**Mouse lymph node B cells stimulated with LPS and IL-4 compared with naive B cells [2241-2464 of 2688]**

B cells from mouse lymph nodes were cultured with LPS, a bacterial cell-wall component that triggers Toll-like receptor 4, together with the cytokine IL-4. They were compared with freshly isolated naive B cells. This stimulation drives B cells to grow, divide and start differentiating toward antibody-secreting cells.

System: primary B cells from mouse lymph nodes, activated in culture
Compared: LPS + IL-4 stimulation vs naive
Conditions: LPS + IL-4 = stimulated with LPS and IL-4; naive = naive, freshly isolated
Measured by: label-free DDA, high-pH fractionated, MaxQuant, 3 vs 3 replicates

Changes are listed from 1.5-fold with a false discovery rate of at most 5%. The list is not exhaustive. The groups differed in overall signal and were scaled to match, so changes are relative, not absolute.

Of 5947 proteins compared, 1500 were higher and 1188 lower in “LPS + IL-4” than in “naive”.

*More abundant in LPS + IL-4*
Rpsa (Small ribosomal subunit protein uS2) [P14206]: 2-fold, q=0.003; Vps72 (Vacuolar protein sorting-associated protein 72 homolog) [Q62481]: 2-fold, q=0.03; Cul4a (Cullin-4A) [Q3TCH7]: 2-fold, q=0.02; Tmco1 (Calcium load-activated calcium channel) [Q921L3]: 2-fold, q=0.03; Drg2 (Developmentally-regulated GTP-binding protein 2) [Q9QXB9]: 2-fold, q=0.001; Mcmbp (Mini-chromosome maintenance complex-binding protein) [Q8R3C0]: 2-fold, q=0.002; Pum2 (Pumilio homolog 2) [Q80U58]: 2-fold, q=0.007; Eef1e1 (Eukaryotic translation elongation factor 1 epsilon-1) [Q9D1M4]: 2-fold, q=0.006; Mars1 (Methionine--tRNA ligase, cytoplasmic) [Q68FL6]: 2-fold, q=0.0002; Dnaja1 (DnaJ homolog subfamily A member 1) [P63037]: 2-fold, q=0.0002; Cul2 (Cullin-2) [Q9D4H8]: 2-fold, q=0.002; Grpel1 (GrpE protein homolog 1, mitochondrial) [Q99LP6]: 2-fold, q=0.002; Eif2b1 (Translation initiation factor eIF2B subunit alpha) [Q99LC8]: 2-fold, q=0.03; Mrps17 (Small ribosomal subunit protein uS17m) [Q9CQE3]: 2-fold, q=0.01; Rars2 (Probable arginine--tRNA ligase, mitochondrial) [Q3U186]: 2-fold, q=0.03; Ythdf1 (YTH domain-containing family protein 1) [P59326]: 2-fold, q=0.05; Rpl12 (Large ribosomal subunit protein uL11) [P35979]: 2-fold, q=0.0005; Eif4enif1 (Eukaryotic translation initiation factor 4E transporter) [Q9EST3]: 2-fold, q=0.01; Trmt61a (tRNA (adenine(58)-N(1))-methyltransferase catalytic subunit TRMT61A) [Q80XC2]: 2-fold, q=0.04; Rangap1 (Ran GTPase-activating protein 1) [P46061]: 2-fold, q=0.0001; Chmp3 (Charged multivesicular body protein 3) [Q9CQ10]: 2-fold, q=0.01; Wdr55 (WD repeat-containing protein 55) [Q9CX97]: 2-fold, q=0.007; Sec61a1 (Protein transport protein Sec61 subunit alpha isoform 1) [P61620]: 2-fold, q=0.0009; Cetn3 (Centrin-3) [O35648]: 2-fold, q=0.02; Cct7 (T-complex protein 1 subunit eta) [P80313]: 2-fold, q=0.0001; Bag6 (Large proline-rich protein BAG6) [Q9Z1R2]: 2-fold, q=0.0009; Abcf3 (ATP-binding cassette sub-family F member 3) [Q8K268]: 2-fold, q=0.004; Eif4g2 (Eukaryotic translation initiation factor 4 gamma 2) [Q62448]: 2-fold, q=0.0003; Nucb1 (Nucleobindin-1) [Q02819]: 2-fold, q=0.003; Zfp91 (E3 ubiquitin-protein ligase ZFP91) [Q62511]: 1.9-fold, q=0.05.
Pfkp (ATP-dependent 6-phosphofructokinase, platelet type) [Q9WUA3]: 1.9-fold, q=0.0001; Cpox (Oxygen-dependent coproporphyrinogen-III oxidase, mitochondrial) [P36552]: 1.9-fold, q=0.0009; Tbca (Tubulin-specific chaperone A) [P48428]: 1.9-fold, q=0.002; Lrpprc (Leucine-rich PPR motif-containing protein, mitochondrial) [Q6PB66]: 1.9-fold, q=8e-05; Mrps23 (Small ribosomal subunit protein mS23) [Q8VE22]: 1.9-fold, q=0.005; Ints9 (Integrator complex subunit 9) [Q8K114]: 1.9-fold, q=0.003; Ms4a1 (B-lymphocyte antigen CD20) [P19437]: 1.9-fold, q=0.0002; Aimp2 (Aminoacyl tRNA synthase complex-interacting multifunctional protein 2) [Q8R010]: 1.9-fold, q=0.002; Nsun5 (28S rRNA (cytosine-C(5))-methyltransferase) [Q8K4F6]: 1.9-fold, q=0.04; Rps18 (Small ribosomal subunit protein uS13) [P62270]: 1.9-fold, q=9e-05; Anapc7 (Anaphase-promoting complex subunit 7) [Q9WVM3]: 1.9-fold, q=0.01; Kars1 (Lysine--tRNA ligase) [Q99MN1]: 1.9-fold, q=6e-05; Afg2a (ATPase family gene 2 protein homolog A) [Q3UMC0]: 1.9-fold, q=0.0001; Nudt5 (ADP-sugar pyrophosphatase) [Q9JKX6]: 1.9-fold, q=0.0009; Pum3 (Pumilio homolog 3) [Q8BKS9]: 1.9-fold, q=0.003; Pdia6 (Protein disulfide-isomerase A6) [Q922R8]: 1.9-fold, q=0.0001; Mrpl33 (Large ribosomal subunit protein bL33m) [Q9CQP0]: 1.9-fold, q=0.05; Rps21 (Small ribosomal subunit protein eS21) [Q9CQR2]: 1.9-fold, q=0.0006; Skic8 (Superkiller complex protein 8) [Q9ERF3]: 1.9-fold, q=0.002; Eif3l (Eukaryotic translation initiation factor 3 subunit L) [Q8QZY1]: 1.9-fold, q=0.0001; Psmc3 (26S proteasome regulatory subunit 6A) [O88685]: 1.9-fold, q=0.0003; Dhfr (Dihydrofolate reductase) [P00375]: 1.9-fold, q=0.03; Psmc5 (26S proteasome regulatory subunit 8) [P62196]: 1.9-fold, q=8e-05; Pitrm1 (Presequence protease, mitochondrial) [Q8K411]: 1.9-fold, q=0.0005; Tut1 (Speckle targeted PIP5K1A-regulated poly(A) polymerase) [Q8R3F9]: 1.9-fold, q=0.004; Wiz (Protein Wiz) [O88286]: 1.9-fold, q=0.004; Cdkal1 (Threonylcarbamoyladenosine tRNA methylthiotransferase) [Q91WE6]: 1.9-fold, q=0.02; Eif1a (Eukaryotic translation initiation factor 1A) [Q60872]: 1.9-fold, q=0.04; Sec61b (Protein transport protein Sec61 subunit beta) [Q9CQS8]: 1.9-fold, q=0.007; Polr3f (DNA-directed RNA polymerase III subunit RPC6) [Q921X6]: 1.9-fold, q=0.02.
Spag7 (Sperm-associated antigen 7) [Q7TNE3]: 1.9-fold, q=0.01; Psmb6 (Proteasome subunit beta type-6) [Q60692]: 1.9-fold, q=0.001; Chmp7 (Charged multivesicular body protein 7) [Q8R1T1]: 1.9-fold, q=0.04; Tars1 (Threonine--tRNA ligase 1, cytoplasmic) [Q9D0R2]: 1.9-fold, q=0.0004; Atp1a1 (Sodium/potassium-transporting ATPase subunit alpha-1) [Q8VDN2]: 1.9-fold, q=0.0005; Arpp19 (cAMP-regulated phosphoprotein 19) [P56212]: 1.9-fold, q=0.0006; Ppfia1 (Ppfia1 protein) [B2RXW8]: 1.9-fold, q=0.05; Helz2 (3'-5' exoribonuclease HELZ2) [E9QAM5]: 1.9-fold, q=0.0006; Cct2 (T-complex protein 1 subunit beta) [P80314]: 1.9-fold, q=0.0005; Rpl3 (Large ribosomal subunit protein uL3) [P27659]: 1.9-fold, q=0.0001; Tmem87a (Transmembrane protein 87A) [Q8BXN9]: 1.9-fold, q=0.05; Rps17 (Small ribosomal subunit protein eS17) [P63276]: 1.9-fold, q=0.0006; Spen (Msx2-interacting protein) [Q62504]: 1.9-fold, q=0.02; Thoc6 (THO complex subunit 6 homolog) [Q5U4D9]: 1.9-fold, q=0.02; Znf329 (Zinc finger protein 329) [Q6GQR8]: 1.9-fold, q=0.05; Rpl37a (Large ribosomal subunit protein eL43) [P61514]: 1.9-fold, q=0.008; Polr1f (DNA-directed RNA polymerase I subunit RPA43) [Q78WZ7]: 1.9-fold, q=0.008; Aimp1 (Aminoacyl tRNA synthase complex-interacting multifunctional protein 1) [P31230]: 1.9-fold, q=0.003; Ythdf2 (YTH domain-containing family protein 2) [Q91YT7]: 1.9-fold, q=0.0007; Slc25a19 (Mitochondrial thiamine pyrophosphate carrier) [Q9DAM5]: 1.9-fold, q=0.04; Scyl3 (Protein-associating with the carboxyl-terminal domain of ezrin) [Q9DBQ7]: 1.9-fold, q=0.04; Rrbp1 (Ribosome-binding protein 1) [Q99PL5]: 1.9-fold, q=0.0004; Qars1 (Glutamine--tRNA ligase) [Q8BML9]: 1.9-fold, q=0.0002; Slc35e1 (Solute carrier family 35 member E1) [Q8CD26]: 1.9-fold, q=0.05; Rpl30 (Large ribosomal subunit protein eL30) [P62889]: 1.9-fold, q=0.001; Rpl24 (Large ribosomal subunit protein eL24) [Q8BP67]: 1.9-fold, q=0.001; Mtx1 (Metaxin-1) [P47802]: 1.9-fold, q=0.004; Glrx3 (Glutaredoxin-3) [Q9CQM9]: 1.8-fold, q=0.002; Rab9a (Ras-related protein Rab-9A) [Q9R0M6]: 1.8-fold, q=0.02; Rbpj (Recombining binding protein suppressor of hairless) [P31266]: 1.8-fold, q=0.05.
Tmem33 (Transmembrane protein 33) [Q9CR67]: 1.8-fold, q=0.005; Nup43 (Nucleoporin Nup43) [P59235]: 1.8-fold, q=0.002; Eif4b (Eukaryotic translation initiation factor 4B) [Q8BGD9]: 1.8-fold, q=0.0009; Sec63 (Translocation protein SEC63 homolog) [Q8VHE0]: 1.8-fold, q=0.003; Bud23 (18S rRNA (guanine-N(7))-methyltransferase) [Q9CY21]: 1.8-fold, q=0.006; Ddx52 (Probable ATP-dependent RNA helicase DDX52) [Q8K301]: 1.8-fold, q=0.01; Stambp (STAM-binding protein) [Q9CQ26]: 1.8-fold, q=0.04; Srprb (Signal recognition particle receptor subunit beta) [P47758]: 1.8-fold, q=0.0008; Ubl4a (Ubiquitin-like protein 4A) [P21126]: 1.8-fold, q=0.03; Tor3a (Torsin-3A) [Q9ER38]: 1.8-fold, q=0.005; Ddx31 (ATP-dependent DNA helicase DDX31) [Q6NZQ2]: 1.8-fold, q=0.006; Kpnb1 (Importin subunit beta-1) [P70168]: 1.8-fold, q=0.0002; Ppil2 (RING-type E3 ubiquitin-protein ligase PPIL2) [Q9D787]: 1.8-fold, q=0.004; Pus7l (Pseudouridylate synthase PUS7L) [Q8CE46]: 1.8-fold, q=0.02; Fkbp4 (Peptidyl-prolyl cis-trans isomerase FKBP4) [P30416]: 1.8-fold, q=0.0002; Timm44 (Mitochondrial import inner membrane translocase subunit TIM44) [O35857]: 1.8-fold, q=0.0008; Igkc (Immunoglobulin kappa constant) [P01837]: 1.8-fold, q=0.02; Ubr5 (E3 ubiquitin-protein ligase UBR5) [Q80TP3]: 1.8-fold, q=0.002; Rpl18a (Large ribosomal subunit protein eL20) [P62717]: 1.8-fold, q=0.002; Pmpcb (Mitochondrial-processing peptidase subunit beta) [Q9CXT8]: 1.8-fold, q=0.01; Rars1 (Arginine--tRNA ligase, cytoplasmic) [Q9D0I9]: 1.8-fold, q=0.0002; Dlg1 (Disks large homolog 1) [Q811D0]: 1.8-fold, q=0.01.

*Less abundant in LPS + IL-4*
Dus3l (tRNA-dihydrouridine(47) synthase [NAD(P)(+)]-like) [Q91XI1]: 1.6-fold, q=0.004; Cyfip2 (Cytoplasmic FMR1-interacting protein 2) [Q5SQX6]: 1.6-fold, q=0.003; Iqgap1 (Ras GTPase-activating-like protein IQGAP1) [Q9JKF1]: 1.6-fold, q=0.0004; Pfas (Phosphoribosylformylglycinamidine synthase) [Q5SUR0]: 1.6-fold, q=0.0004; Vrk1 (Serine/threonine-protein kinase VRK1) [Q80X41]: 1.6-fold, q=0.0006; Hcls1 (Hematopoietic lineage cell-specific protein) [P49710]: 1.6-fold, q=0.0009; Ndufs3 (NADH dehydrogenase [ubiquinone] iron-sulfur protein 3, mitochondrial) [Q9DCT2]: 1.6-fold, q=0.008; Ttpal (Alpha-tocopherol transfer protein-like) [Q9D3D0]: 1.6-fold, q=0.01; Kynu (Kynureninase) [Q9CXF0]: 1.6-fold, q=0.008; Stxbp3 (Syntaxin-binding protein 3) [Q60770]: 1.6-fold, q=0.03; Tmpo (Lamina-associated polypeptide 2, isoforms alpha/zeta) [Q61033]: 1.6-fold, q=0.001; Man2a1 (Alpha-mannosidase 2) [P27046]: 1.6-fold, q=0.005; Cpne1 (Copine-1) [Q8C166]: 1.6-fold, q=0.004; Mideas (Mitotic deacetylase associated SANT domain protein) [E9Q2I4]: 1.6-fold, q=0.008; Nckap1l (Nck-associated protein 1-like) [Q8K1X4]: 1.6-fold, q=0.0009; Mdh2 (Malate dehydrogenase, mitochondrial) [P08249]: 1.6-fold, q=0.0004; Tprkb (EKC/KEOPS complex subunit Tprkb) [Q8QZZ7]: 1.6-fold, q=0.03; Prkce (Protein kinase C epsilon type) [P16054]: 1.6-fold, q=0.02; Ppip5k2 (Inositol hexakisphosphate and diphosphoinositol-pentakisphosphate kinase 2) [Q6ZQB6]: 1.6-fold, q=0.03; Thumpd1 (THUMP domain-containing protein 1) [Q99J36]: 1.6-fold, q=0.003; Rnpep (Aminopeptidase B) [Q8VCT3]: 1.6-fold, q=0.04.
Pdlim2 (PDZ and LIM domain protein 2) [Q8R1G6]: 1.6-fold, q=0.01; Gstp1/Gstp2 (Glutathione S-transferase P 1) [P19157]: 1.6-fold, q=0.008; Fdxr (NADPH:adrenodoxin oxidoreductase, mitochondrial) [Q61578]: 1.6-fold, q=0.005; Cs (Citrate synthase, mitochondrial) [Q9CZU6]: 1.6-fold, q=0.0008; Bin2 (Bridging integrator 2) [D3Z6Q9]: 1.6-fold, q=0.0009; Ctsa (Lysosomal protective protein) [P16675]: 1.6-fold, q=0.01; Htra2 (Serine protease HTRA2, mitochondrial) [Q9JIY5]: 1.6-fold, q=0.02; Stx6 (Syntaxin-6) [Q9JKK1]: 1.6-fold, q=0.03; Ablim1 (Actin-binding LIM protein 1) [Q8K4G5]: 1.6-fold, q=0.003; Mri1 (Methylthioribose-1-phosphate isomerase) [Q9CQT1]: 1.6-fold, q=0.02; Pcyox1 (Prenylcysteine oxidase 1) [Q9CQF9]: 1.6-fold, q=0.03; Poldip3 (Polymerase delta-interacting protein 3) [Q8BG81]: 1.6-fold, q=0.001; Uggt1 (UDP-glucose:glycoprotein glucosyltransferase 1) [Q6P5E4]: 1.6-fold, q=0.0006; Cd74 (H-2 class II histocompatibility antigen gamma chain) [P04441]: 1.6-fold, q=0.0006; Esyt1 (Extended synaptotagmin-1) [Q3U7R1]: 1.6-fold, q=0.0004; Tcerg1 (Transcription elongation regulator 1) [Q8CGF7]: 1.6-fold, q=0.003; Cpsf6 (Cleavage and polyadenylation specificity factor subunit 6) [Q6NVF9]: 1.6-fold, q=0.002; Chmp1a (Charged multivesicular body protein 1a) [Q921W0]: 1.6-fold, q=0.04; Calm3/Calm2/Calm1 (Calmodulin-3) [P0DP28]: 1.6-fold, q=0.04; Actr3 (Actin-related protein 3) [Q99JY9]: 1.6-fold, q=0.0003; Rab2a (Ras-related protein Rab-2A) [P53994]: 1.6-fold, q=0.002.
Coasy (Bifunctional coenzyme A synthase) [Q9DBL7]: 1.6-fold, q=0.05; Me2 (NAD-dependent malic enzyme, mitochondrial) [Q99KE1]: 1.6-fold, q=0.004; Hmg20a (High mobility group protein 20A) [Q9DC33]: 1.6-fold, q=0.05; Sec23a (Protein transport protein Sec23A) [Q01405]: 1.6-fold, q=0.05; Setx (Probable helicase senataxin) [A2AKX3]: 1.6-fold, q=0.05; Gatd1 (Glutamine amidotransferase-like class 1 domain-containing protein 1) [Q8BFQ8]: 1.6-fold, q=0.02; Vps26a (Vacuolar protein sorting-associated protein 26A) [P40336]: 1.6-fold, q=0.03; Cic (Protein capicua homolog) [Q924A2]: 1.6-fold, q=0.04; Dusp3 (Dual specificity protein phosphatase 3) [Q9D7X3]: 1.6-fold, q=0.03; Sin3a (Paired amphipathic helix protein Sin3a) [Q60520]: 1.6-fold, q=0.002; Snx5 (Sorting nexin-5) [Q9D8U8]: 1.6-fold, q=0.001; Mpp1 (55 kDa erythrocyte membrane protein) [P70290]: 1.6-fold, q=0.03; Scamp3 (Secretory carrier-associated membrane protein 3) [O35609]: 1.6-fold, q=0.03; Hectd3 (E3 ubiquitin-protein ligase HECTD3) [Q3U487]: 1.6-fold, q=0.04; Smc5 (Structural maintenance of chromosomes protein 5) [Q8CG46]: 1.6-fold, q=0.01; Sp3 (Transcription factor Sp3) [O70494]: 1.6-fold, q=0.008; Rbm14 (RNA-binding protein 14) [Q8C2Q3]: 1.6-fold, q=0.0009; Prkd2 (Serine/threonine-protein kinase D2) [Q8BZ03]: 1.6-fold, q=0.002; Rbmx (RNA-binding motif protein, X chromosome) [Q9WV02]: 1.6-fold, q=0.03; Tprg1l (Tumor protein p63-regulated gene 1-like protein) [Q9DBS2]: 1.6-fold, q=0.02; Pccb (Propionyl-CoA carboxylase beta chain, mitochondrial) [Q99MN9]: 1.6-fold, q=0.02.
Prpf38b (Pre-mRNA-splicing factor 38B) [Q80SY5]: 1.6-fold, q=0.009; Ube2v1 (Ubiquitin-conjugating enzyme E2 variant 1) [Q9CZY3]: 1.6-fold, q=0.006; Nt5dc1 (5'-nucleotidase domain-containing protein 1) [Q8C5P5]: 1.6-fold, q=0.02; Dock2 (Dedicator of cytokinesis protein 2) [Q8C3J5]: 1.6-fold, q=0.0004; Uvrag (UV radiation resistance-associated protein) [Q8K245]: 1.6-fold, q=0.04; Gapdh (Glyceraldehyde-3-phosphate dehydrogenase) [P16858]: 1.6-fold, q=0.01; Vti1b (Vesicle transport through interaction with t-SNAREs homolog 1B) [O88384]: 1.6-fold, q=0.03; Cetn2 (Centrin-2) [Q9R1K9]: 1.6-fold, q=0.02; Ppp1r2 (Protein phosphatase inhibitor 2) [Q9DCL8]: 1.6-fold, q=0.04; Prdx6 (Peroxiredoxin-6) [O08709]: 1.5-fold, q=0.002; Actr2 (Actin-related protein 2) [P61161]: 1.5-fold, q=0.0005; Vps29 (Vacuolar protein sorting-associated protein 29) [Q9QZ88]: 1.5-fold, q=0.04; Hadha (Trifunctional enzyme subunit alpha, mitochondrial) [Q8BMS1]: 1.5-fold, q=0.0009; Septin9 (Septin-9) [Q80UG5]: 1.5-fold, q=0.02; Xpo7 (Exportin-7) [Q9EPK7]: 1.5-fold, q=0.01; Capza1 (F-actin-capping protein subunit alpha-1) [P47753]: 1.5-fold, q=0.001; Pgp (Glycerol-3-phosphate phosphatase) [Q8CHP8]: 1.5-fold, q=0.006; Adk (Adenosine kinase) [P55264]: 1.5-fold, q=0.03; Mtmr3 (Phosphatidylinositol-3,5-bisphosphate 3-phosphatase MTMR3) [Q8K296]: 1.5-fold, q=0.008; Scrn2 (Secernin-2) [Q8VCA8]: 1.5-fold, q=0.04; Znf207 (BUB3-interacting and GLEBS motif-containing protein ZNF207) [Q9JMD0]: 1.5-fold, q=0.007.
Lnpep (Leucyl-cystinyl aminopeptidase) [Q8C129]: 1.5-fold, q=0.001; Ak3 (GTP:AMP phosphotransferase AK3, mitochondrial) [Q9WTP7]: 1.5-fold, q=0.03; Preb (Guanine nucleotide-exchange factor SEC12) [Q9WUQ2]: 1.5-fold, q=0.03; Ric8a (Chaperone Ric-8A) [Q3TIR3]: 1.5-fold, q=0.02; Cxxc1 (CXXC-type zinc finger protein 1) [Q9CWW7]: 1.5-fold, q=0.02; Dlst (Dihydrolipoyllysine-residue succinyltransferase component of 2-oxoglutarate dehydrogenase complex, mitochondrial) [Q9D2G2]: 1.5-fold, q=0.002; Ethe1 (Persulfide dioxygenase ETHE1, mitochondrial) [Q9DCM0]: 1.5-fold, q=0.01; Aldh9a1 (4-trimethylaminobutyraldehyde dehydrogenase) [Q9JLJ2]: 1.5-fold, q=0.0007; Arhgdia (Rho GDP-dissociation inhibitor 1) [Q99PT1]: 1.5-fold, q=0.0006; Rhof (Rho-related GTP-binding protein RhoF) [Q8BYP3]: 1.5-fold, q=0.02; Ndufs6 (NADH dehydrogenase [ubiquinone] iron-sulfur protein 6, mitochondrial) [P52503]: 1.5-fold, q=0.01; Luc7l2 (Putative RNA-binding protein Luc7-like 2) [Q7TNC4]: 1.5-fold, q=0.0009; Mapk12 (Mitogen-activated protein kinase 12) [O08911]: 1.5-fold, q=0.04; Baz1b (Tyrosine-protein kinase BAZ1B) [Q9Z277]: 1.5-fold, q=0.001; Rock1 (Rho-associated protein kinase 1) [P70335]: 1.5-fold, q=0.005; Tlr9 (Toll-like receptor 9) [Q9EQU3]: 1.5-fold, q=0.02; Slc39a7 (Zinc transporter SLC39A7) [Q31125]: 1.5-fold, q=0.04; Pdxk (Pyridoxal kinase) [Q8K183]: 1.5-fold, q=0.03; Hnrnpm (Heterogeneous nuclear ribonucleoprotein M) [Q9D0E1]: 1.5-fold, q=0.0006; Ap2a2 (AP-2 complex subunit alpha-2) [P17427]: 1.5-fold, q=0.01; Snrpd3 (Small nuclear ribonucleoprotein Sm D3) [P62320]: 1.5-fold, q=0.02.
Lemd3 (Inner nuclear membrane protein Man1) [Q9WU40]: 1.5-fold, q=0.02; Vamp3 (Vesicle-associated membrane protein 3) [P63024]: 1.5-fold, q=0.03; Dhx9 (ATP-dependent RNA helicase A) [O70133]: 1.5-fold, q=0.0004; Alyref (THO complex subunit 4) [O08583]: 1.5-fold, q=0.006; Uap1l1 (UDP-N-acetylhexosamine pyrophosphorylase-like protein 1) [Q3TW96]: 1.5-fold, q=0.01; Gnai3 (Guanine nucleotide-binding protein G(i) subunit alpha-3) [Q9DC51]: 1.5-fold, q=0.008; Dbnl (Drebrin-like protein) [Q62418]: 1.5-fold, q=0.001.